Plasmodium falciparum PF3D7_1422500 RING-type E3 ubiquitin transferase

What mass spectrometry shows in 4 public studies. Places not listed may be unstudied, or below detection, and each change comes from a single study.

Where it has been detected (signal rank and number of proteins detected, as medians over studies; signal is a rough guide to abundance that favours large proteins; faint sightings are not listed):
gametocytes; #910 of 4300 (1 study)
cultured cells; #2300 of 3800 (2 studies, 2200 to 2400)
asexual blood stage (Plasmodium falciparum with Homo sapiens); #4000 of 5900 (1 study)

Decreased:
GD1 knockout vs wild type, day 3 [Plasmodium falciparum gametocytes in cultured human red blood cells]: 1.5x (n=5)
GD1 knockout vs wild type, day 5 [Plasmodium falciparum gametocytes in cultured human red blood cells]: 1.8x (n=5)

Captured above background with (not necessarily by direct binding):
rapalog-induced miniTurbo recruitment to PfVAP vs no rapalog [streptavidin pull-downs from Plasmodium falciparum 3D7 blood-stage parasites expressing 2xFKBP-PfVAP and FRB-miniTurbo]: 3.2x (n=3)